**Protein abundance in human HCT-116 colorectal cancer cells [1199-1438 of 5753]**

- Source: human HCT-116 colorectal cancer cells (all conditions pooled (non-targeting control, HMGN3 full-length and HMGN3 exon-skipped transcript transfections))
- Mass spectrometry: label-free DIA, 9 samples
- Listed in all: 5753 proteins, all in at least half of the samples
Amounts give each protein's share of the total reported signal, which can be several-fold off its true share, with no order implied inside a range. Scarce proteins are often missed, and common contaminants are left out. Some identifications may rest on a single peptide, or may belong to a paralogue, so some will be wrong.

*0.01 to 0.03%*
- ABCF1, ATP-binding cassette sub-family F member 1 [Q8NE71]
- ACADM, Medium-chain specific acyl-CoA dehydrogenase, mitochondrial [P11310]
- ACAT2, Acetyl-CoA acetyltransferase, cytosolic [Q9BWD1]
- ACO1, Cytoplasmic aconitate hydratase [P21399]
- ACO2, Aconitate hydratase, mitochondrial [Q99798]
- ACOX1, Peroxisomal acyl-coenzyme A oxidase 1 [Q15067]
- ADIRF, Adipogenesis regulatory factor [Q15847]
- ALDH2, Aldehyde dehydrogenase, mitochondrial [P05091]
- ALDH3A2, Aldehyde dehydrogenase family 3 member A2 [P51648]
- AP1B1, AP-1 complex subunit beta-1 [Q10567]
- AP3B1, AP-3 complex subunit beta-1 [O00203]
- ARF5, ADP-ribosylation factor 5 [P84085]
- ARHGAP29, Rho GTPase-activating protein 29 [Q52LW3]
- ARHGEF1, Rho guanine nucleotide exchange factor 1 [Q92888]
- BAG3, BAG family molecular chaperone regulator 3 [O95817]
- BRI3BP, BRI3-binding protein [Q8WY22]
- C1D, Nuclear nucleic acid-binding protein C1D [Q13901]
- C8orf33, UPF0488 protein C8orf33 [Q9H7E9]
- CAPN2, Calpain-2 catalytic subunit [P17655]
- CARM1, Histone-arginine methyltransferase CARM1 [Q86X55]
- CBFB, Core-binding factor subunit beta [Q13951]
- CCDC47, PAT complex subunit CCDC47 [Q96A33]
- CEPT1, Choline/ethanolaminephosphotransferase 1 [Q9Y6K0]
- CFAP20, Cilia- and flagella-associated protein 20 [Q9Y6A4]
- CHCHD2, Coiled-coil-helix-coiled-coil-helix domain-containing protein 2 [Q9Y6H1]
- CHTOP, Chromatin target of PRMT1 protein [Q9Y3Y2]
- CIAO2B, Cytosolic iron-sulfur assembly component 2B [Q9Y3D0]
- CISD1, CDGSH iron-sulfur domain-containing protein 1 [Q9NZ45]
- CKAP5, Cytoskeleton-associated protein 5 [Q14008]
- CNP, 2',3'-cyclic-nucleotide 3'-phosphodiesterase [P09543]
- COPS3, COP9 signalosome complex subunit 3 [Q9UNS2]
- COX7A2, Cytochrome c oxidase subunit 7A2, mitochondrial [P14406]
- CPSF1, Cleavage and polyadenylation specificity factor subunit 1 [Q10570]
- CSNK1A1, Casein kinase I isoform alpha [P48729]
- CTBP1, C-terminal-binding protein 1 [Q13363]
- CUL3, Cullin-3 [Q13618]
- CUL4B, Cullin-4B [Q13620]
- CYB5A, Cytochrome b5 [P00167]
- DCBLD2, Discoidin, CUB and LCCL domain-containing protein 2 [Q96PD2]
- DCTN3, Dynactin subunit 3 [O75935]
- DDX27, Probable ATP-dependent RNA helicase DDX27 [Q96GQ7]
- DDX39A, ATP-dependent RNA helicase DDX39A [O00148]
- DDX54, ATP-dependent RNA helicase DDX54 [Q8TDD1]
- DEK, Protein DEK [P35659]
- DHX30, ATP-dependent RNA helicase DHX30 [Q7L2E3]
- DIAPH1, Protein diaphanous homolog 1 [O60610]
- DLD, Dihydrolipoyl dehydrogenase, mitochondrial [P09622]
- DNTTIP2, Deoxynucleotidyltransferase terminal-interacting protein 2 [Q5QJE6]
- DPP3, Dipeptidyl peptidase 3 [Q9NY33]
- DPYSL2, Dihydropyrimidinase-related protein 2 [Q16555]
- DRG1, Developmentally-regulated GTP-binding protein 1 [Q9Y295]
- DSTN, Destrin [P60981]
- DTYMK, Thymidylate kinase [P23919]
- DUT, Deoxyuridine 5'-triphosphate nucleotidohydrolase, mitochondrial [P33316]
- DYNC1I2, Cytoplasmic dynein 1 intermediate chain 2 [Q13409]
- ECH1, Delta(3,5)-Delta(2,4)-dienoyl-CoA isomerase, mitochondrial [Q13011]
- ECHDC1, Ethylmalonyl-CoA decarboxylase [Q9NTX5]
- ECHS1, Enoyl-CoA hydratase, mitochondrial [P30084]
- EFHD2, EF-hand domain-containing protein D2 [Q96C19]
- EHD1, EH domain-containing protein 1 [Q9H4M9]
- ELAC2, Zinc phosphodiesterase ELAC protein 2 [Q9BQ52]
- EMC2, ER membrane protein complex subunit 2 [Q15006]
- EPHA2, Ephrin type-A receptor 2 [P29317]
- EPS8L2, Epidermal growth factor receptor kinase substrate 8-like protein 2 [Q9H6S3]
- ERG28, Ergosterol biosynthetic protein 28 homolog [Q9UKR5]
- ERLIN1, Erlin-1 [O75477]
- EWSR1, RNA-binding protein EWS [Q01844]
- EXOSC10, Exosome complex component 10 [Q01780]
- EXOSC2, Exosome complex component RRP4 [Q13868]
- EXOSC5, Exosome complex component RRP46 [Q9NQT4]
- FAM120A, Constitutive coactivator of PPAR-gamma-like protein 1 [Q9NZB2]
- FAM136A, Protein FAM136A [Q96C01]
- FIS1, Mitochondrial fission 1 protein [Q9Y3D6]
- FKBP5, Peptidyl-prolyl cis-trans isomerase FKBP5 [Q13451]
- FKBP8, Peptidyl-prolyl cis-trans isomerase FKBP8 [Q14318]
- GALK1, Galactokinase [P51570]
- GATAD2A, Transcriptional repressor p66-alpha [Q86YP4]
- GFM1, Elongation factor G, mitochondrial [Q96RP9]
- GLG1, Golgi apparatus protein 1 [Q92896]
- GNA11, Guanine nucleotide-binding protein subunit alpha-11 [P29992]
- GPX8, Probable glutathione peroxidase 8 [Q8TED1]
- GSTK1, Glutathione S-transferase kappa 1 [Q9Y2Q3]
- GTF2I, General transcription factor II-I [P78347]
- H1-10, Histone H1.10 [Q92522]
- HDGFL2, Hepatoma-derived growth factor-related protein 2 [Q7Z4V5]
- HLA-A, HLA class I histocompatibility antigen, A alpha chain [P04439]
- HNRNPUL2, Heterogeneous nuclear ribonucleoprotein U-like protein 2 [Q1KMD3]
- HSBP1, Heat shock factor-binding protein 1 [O75506]
- HSDL2, Hydroxysteroid dehydrogenase-like protein 2 [Q6YN16]
- HSPA4L, Heat shock 70 kDa protein 4L [O95757]
- HSPBP1, Hsp70-binding protein 1 [Q9NZL4]
- IDE, Insulin-degrading enzyme [P14735]
- IDH3B, Isocitrate dehydrogenase [NAD] subunit beta, mitochondrial [O43837]
- IPO4, Importin-4 [Q8TEX9]
- KTN1, Kinectin [Q86UP2]
- LAD1, Ladinin-1 [O00515]
- LAP3, Cytosol aminopeptidase [P28838]
- LIN7C, Protein lin-7 homolog C [Q9NUP9]
- LLGL2, LLGL scribble cell polarity complex component 2 [Q6P1M3]
- LLPH, Protein LLP homolog [Q9BRT6]
- LUC7L3, Luc7-like protein 3 [O95232]
- MAGT1, Dolichyl-diphosphooligosaccharide--protein glycosyltransferase subunit MAGT1 [Q9H0U3]
- MFAP1, Microfibrillar-associated protein 1 [P55081]
- MORF4L2, Mortality factor 4-like protein 2 [Q15014]
- MOV10, Helicase MOV-10 [Q9HCE1]
- MRPL11, Large ribosomal subunit protein uL11m [Q9Y3B7]
- MRPL22, Large ribosomal subunit protein uL22m [Q9NWU5]
- MRPL23, Large ribosomal subunit protein uL23m [Q16540]
- MRPL37, Large ribosomal subunit protein mL37 [Q9BZE1]
- MRPL43, Large ribosomal subunit protein mL43 [Q8N983]
- MRPL49, Large ribosomal subunit protein mL49 [Q13405]
- MRPS15, Small ribosomal subunit protein uS15m [P82914]
- MRPS18A, Large ribosomal subunit protein mL66 [Q9NVS2]
- MRPS2, Small ribosomal subunit protein uS2m [Q9Y399]
- MRPS22, Small ribosomal subunit protein mS22 [P82650]
- MRPS24, Small ribosomal subunit protein uS3m [Q96EL2]
- MRPS26, Small ribosomal subunit protein mS26 [Q9BYN8]
- MRPS27, Small ribosomal subunit protein mS27 [Q92552]
- MRPS31, Small ribosomal subunit protein mS31 [Q92665]
- MTREX, Exosome RNA helicase MTR4 [P42285]
- MXRA7, Matrix-remodeling-associated protein 7 [P84157]
- NAPRT, Nicotinate phosphoribosyltransferase [Q6XQN6]
- NCAPH, Condensin complex subunit 2 [Q15003]
- NDUFA8, NADH dehydrogenase [ubiquinone] 1 alpha subcomplex subunit 8 [P51970]
- NDUFAF2, NADH dehydrogenase [ubiquinone] 1 alpha subcomplex assembly factor 2 [Q8N183]
- NDUFB4, NADH dehydrogenase [ubiquinone] 1 beta subcomplex subunit 4 [O95168]
- NFU1, NFU1 iron-sulfur cluster scaffold homolog, mitochondrial [Q9UMS0]
- NIBAN2, Protein Niban 2 [Q96TA1]
- NOB1, RNA-binding protein NOB1 [Q9ULX3]
- NOL10, Nucleolar protein 10 [Q9BSC4]
- NOL11, Nucleolar protein 11 [Q9H8H0]
- NOP14, Nucleolar protein 14 [P78316]
- NOP16, Nucleolar protein 16 [Q9Y3C1]
- NPTN, Neuroplastin [Q9Y639]
- NUP50, Nuclear pore complex protein Nup50 [Q9UKX7]
- NUP98, Nuclear pore complex protein Nup98-Nup96 [P52948]
- NXN, Nucleoredoxin [Q6DKJ4]
- OGA, Protein O-GlcNAcase [O60502]
- OPA1, Dynamin-like GTPase OPA1, mitochondrial [O60313]
- OSBPL8, Oxysterol-binding protein-related protein 8 [Q9BZF1]
- PABPC1, Polyadenylate-binding protein 1 [P11940]
- PAK1, Serine/threonine-protein kinase PAK 1 [Q13153]
- PAPSS1, Bifunctional 3'-phosphoadenosine 5'-phosphosulfate synthase 1 [O43252]
- PDCD10, Programmed cell death protein 10 [Q9BUL8]
- PDHX, Pyruvate dehydrogenase protein X component, mitochondrial [O00330]
- PDIA5, Protein disulfide-isomerase A5 [Q14554]
- PITPNB, Phosphatidylinositol transfer protein beta isoform [P48739]
- PLOD1, Procollagen-lysine,2-oxoglutarate 5-dioxygenase 1 [Q02809]
- PLOD3, Multifunctional procollagen lysine hydroxylase and glycosyltransferase LH3 [O60568]
- PLS1, Plastin-1 [Q14651]
- PNO1, RNA-binding protein PNO1 [Q9NRX1]
- PNPT1, Polyribonucleotide nucleotidyltransferase 1, mitochondrial [Q8TCS8]
- PPA2, Inorganic pyrophosphatase 2, mitochondrial [Q9H2U2]
- PPP1R14B, Protein phosphatase 1 regulatory subunit 14B [Q96C90]
- PRKAR1A, cAMP-dependent protein kinase type I-alpha regulatory subunit [P10644]
- PRPF31, U4/U6 small nuclear ribonucleoprotein Prp31 [Q8WWY3]
- PRPF40A, Pre-mRNA-processing factor 40 homolog A [O75400]
- PRRC2A, Protein PRRC2A [P48634]
- PRRC2C, Protein PRRC2C [Q9Y520]
- PSMA2, Proteasome subunit alpha type-2 [P25787]
- PSMB2, Proteasome subunit beta type-2 [P49721]
- PSMB5, Proteasome subunit beta type-5 [P28074]
- PSMD3, 26S proteasome non-ATPase regulatory subunit 3 [O43242]
- PSMD9, 26S proteasome non-ATPase regulatory subunit 9 [O00233]
- PTCD3, Small ribosomal subunit protein mS39 [Q96EY7]
- PTK7, Inactive tyrosine-protein kinase 7 [Q13308]
- PWP2, Periodic tryptophan protein 2 homolog [Q15269]
- PYGB, Glycogen phosphorylase, brain form [P11216]
- RAB1B, Ras-related protein Rab-1B [Q9H0U4]
- RAB2A, Ras-related protein Rab-2A [P61019]
- RAB8A, Ras-related protein Rab-8A [P61006]
- RAVER1, Ribonucleoprotein PTB-binding 1 [Q8IY67]
- RBM12, RNA-binding protein 12 [Q9NTZ6]
- RBX1, E3 ubiquitin-protein ligase RBX1 [P62877]
- RDX, Radixin [P35241]
- RECQL, ATP-dependent DNA helicase Q1 [P46063]
- REEP5, Receptor expression-enhancing protein 5 [Q00765]
- REXO2, Oligoribonuclease, mitochondrial [Q9Y3B8]
- RFC2, Replication factor C subunit 2 [P35250]
- RHOG, Rho-related GTP-binding protein RhoG [P84095]
- RNMT, mRNA cap guanine-N(7) methyltransferase [O43148]
- RO60, RNA-binding protein RO60 [P10155]
- RPA1, Replication protein A 70 kDa DNA-binding subunit [P27694]
- RPA3, Replication protein A 14 kDa subunit [P35244]
- RPF2, Ribosome production factor 2 homolog [Q9H7B2]
- RRM1, Ribonucleoside-diphosphate reductase large subunit [P23921]
- RRP1B, Ribosomal RNA processing protein 1 homolog B [Q14684]
- SAE1, SUMO-activating enzyme subunit 1 [Q9UBE0]
- SAMM50, Sorting and assembly machinery component 50 homolog [Q9Y512]
- SAR1B, Small COPII coat GTPase SAR1B [Q9Y6B6]
- SART3, Spliceosome associated factor 3, U4/U6 recycling protein [Q15020]
- SBDS, Ribosome maturation protein SBDS [Q9Y3A5]
- SCP2, Sterol carrier protein 2 [P22307]
- SCRN1, Secernin-1 [Q12765]
- SEC22B, Vesicle-trafficking protein SEC22b [O75396]
- SERPINB6, Serpin B6 [P35237]
- SHTN1, Shootin-1 [A0MZ66]
- SLC16A1, Monocarboxylate transporter 1 [P53985]
- SLC25A6, ADP/ATP translocase 3 [P12236]
- SLIRP, SRA stem-loop-interacting RNA-binding protein, mitochondrial [Q9GZT3]
- SMARCE1, SWI/SNF-related matrix-associated actin-dependent regulator of chromatin subfamily E member 1 [Q969G3]
- SMC1A, Structural maintenance of chromosomes protein 1A [Q14683]
- SMC3, Structural maintenance of chromosomes protein 3 [Q9UQE7]
- SMNDC1, Survival of motor neuron-related-splicing factor 30 [O75940]
- SNRNP40, U5 small nuclear ribonucleoprotein 40 kDa protein [Q96DI7]
- SNRPB2, U2 small nuclear ribonucleoprotein B'' [P08579]
- SPR, Sepiapterin reductase [P35270]
- SRP54, Signal recognition particle subunit SRP54 [P61011]
- SRPRB, Signal recognition particle receptor subunit beta [Q9Y5M8]
- SSR3, Translocon-associated protein subunit gamma [Q9UNL2]
- STX12, Syntaxin-12 [Q86Y82]
- SUMF2, Inactive C-alpha-formylglycine-generating enzyme 2 [Q8NBJ7]
- TAPBP, Tapasin [O15533]
- TBRG4, FAST kinase domain-containing protein 4 [Q969Z0]
- TIAL1, Nucleolysin TIAR [Q01085]
- TJP1, Tight junction protein 1 [Q07157]
- TOP2A, DNA topoisomerase 2-alpha [P11388]
- TPD52, Tumor protein D52 [P55327]
- TRA2B, Transformer-2 protein homolog beta [P62995]
- TRIM72, Tripartite motif-containing protein 72 [Q6ZMU5]
- TRIP6, Thyroid receptor-interacting protein 6 [Q15654]
- TTC1, Tetratricopeptide repeat protein 1 [Q99614]
- TTLL12, Tubulin--tyrosine ligase-like protein 12 [Q14166]
- TUBA1C, Tubulin alpha-1C chain [Q9BQE3]
- TUBB4B, Tubulin beta-4B chain [P68371]
- UBL4A, Ubiquitin-like protein 4A [P11441]
- UHRF1, E3 ubiquitin-protein ligase UHRF1 [Q96T88]
- UQCR10, Cytochrome b-c1 complex subunit 9 [Q9UDW1]
- USP10, Ubiquitin carboxyl-terminal hydrolase 10 [Q14694]
- UTP18, U3 small nucleolar RNA-associated protein 18 homolog [Q9Y5J1]
- UTP3, Something about silencing protein 10 [Q9NQZ2]
- VAPB, Vesicle-associated membrane protein-associated protein B/C [O95292]
- VPS4A, Vacuolar protein sorting-associated protein 4A [Q9UN37]
- VRK1, Serine/threonine-protein kinase VRK1 [Q99986]
- WBP2, WW domain-binding protein 2 [Q969T9]
- YLPM1, YLP motif-containing protein 1 [P49750]
- ZC3H15, Zinc finger CCCH domain-containing protein 15 [Q8WU90]
- ZMPSTE24, CAAX prenyl protease 1 homolog [O75844]
- ZNF622, Cytoplasmic 60S subunit biogenesis factor ZNF622 [Q969S3]
- ZRANB2, Zinc finger Ran-binding domain-containing protein 2 [O95218]